# Lyxonic acid

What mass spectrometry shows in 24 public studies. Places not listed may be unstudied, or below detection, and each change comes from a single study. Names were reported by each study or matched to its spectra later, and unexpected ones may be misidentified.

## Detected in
- blood plasma (Homo sapiens): 7 studies
- skeletal muscle (Bos taurus): 2 studies
- blood serum (Mus musculus): 2 studies
- right ventricle (Rattus norvegicus): 2 studies
- edible part (Allium sativum): 1 study
- MDCK cells (Canis lupus familiaris): 1 study
- edible part (Capsicum annuum): 1 study
- edible part (Cicer arietinum): 1 study
- edible part (Fragaria x ananassa): 1 study
- edible part (Glycine max): 1 study
- cerebrospinal fluid (Homo sapiens): 1 study
- feces (Homo sapiens): 1 study
- seed (Lens culinaris): 1 study
- edible part (Malus domestica): 1 study
- cecum (Mus musculus with Escherichia coli): 1 study
- cecum (Mus musculus): 1 study
- spleen B cells (Mus musculus): 1 study
- cultured kidney cells (Mus musculus): 1 study
- heart (Mus musculus): 1 study
- edible part (Ocimum basilicum): 1 study
- edible part (Olea europaea): 1 study
- rumen fluid (Ovis aries): 1 study
- edible part (Phaseolus vulgaris): 1 study
- edible part (Prunus persica): 1 study
- edible part (Pyrus communis): 1 study
- blood plasma (Rattus norvegicus): 1 study
- edible part (Spinacia oleracea): 1 study

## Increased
- serum of male C57BL/6 STAM-model mice at 4 weeks of age; STZ plus high-fat diet (STAM) vs control at 4 weeks of age: 1.6x (n=5)
- serum of male C57BL/6 STAM-model mice at 10 weeks of age; STZ plus high-fat diet (STAM) vs control at 10 weeks of age: 1.6x (n=5)
- luminal contents of the cecum of C57BL/6 mice; amoxicillin vs vehicle: 16x (n=6)
- luminal contents of the colon of C57BL/6 mice; amoxicillin vs vehicle: 16x (n=5)
- right ventricular free wall of adult male rats; monocrotaline with vehicle vs control: 1.7x (n=10)

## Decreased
- right ventricular free wall of adult male rats; SC144 vs vehicle, both in monocrotaline rats: 2.1x (n=10)